# CEFIP – Cardiac-enriched FHL2-interacting protein, Mus musculus

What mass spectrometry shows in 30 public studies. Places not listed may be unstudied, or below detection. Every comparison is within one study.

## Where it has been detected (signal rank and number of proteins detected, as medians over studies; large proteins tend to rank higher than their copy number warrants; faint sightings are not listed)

muscle: no. 1100 of 3500 (1 study)
diaphragm: no. 1700 of 6100 (1 study)
skeletal muscle: no. 1500 of 3700 (5 studies, 1300 to 3100)
left ventricle: no. 1900 of 5100 (2 studies, 520 to 3200)
quadriceps muscle: no. 1700 of 4200 (2 studies, 1600 to 1800)
muscle-tendon junction: no. 1700 of 3400 (1 study)
heart left ventricle: no. 2100 of 4700 (2 studies, 1800 to 2500)
heart: no. 2300 of 4600 (11 studies, middle half 1800 to 3000)
soleus muscle: no. 2500 of 4800 (5 studies, 1300 to 2700)
gastrocnemius muscle: no. 2500 of 4100 (3 studies, 2100 to 2500)

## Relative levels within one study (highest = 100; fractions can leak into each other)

skeletal muscle 100, heart 53

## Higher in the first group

hearts of mice | Rbm20-R636Q homozygous (DCM) vs wild type, both given PBS | 1.3-fold (n=4)
NP-40 soluble fraction of left ventricles of 14-17 week old mice | Rbm20 P635L knock-in vs wild type | 1.5-fold (n=6)
NP-40 soluble fraction of left ventricles of 14-17 week old mice | Rbm20 R636Q knock-in vs wild type | 1.4-fold (n=6)
NP-40 soluble fraction of left ventricles of 14-17 week old mice | Rbm20 knockout vs wild type | 1.3-fold (n=4)

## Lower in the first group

heart tissue of mice | heterozygous Chchd10 mutant knock-in vs wild type | 1.7-fold (n=4)

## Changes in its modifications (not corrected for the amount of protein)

S876 phosphorylation (D3Z1D3): left ventricle tissue of adult mice | enalapril and metoprolol vs saline, in sham-operated mice | 2-fold lower (n=6)
S954 phosphorylation (D3Z1D3): left ventricle tissue of adult mice | enalapril and metoprolol vs saline, in sham-operated mice | 2.9-fold lower (n=6)
S954 phosphorylation (D3Z1D3): muscle bundles of mice | compound 258 (2 h) vs vehicle (2 h) | 1.9-fold higher (n=5)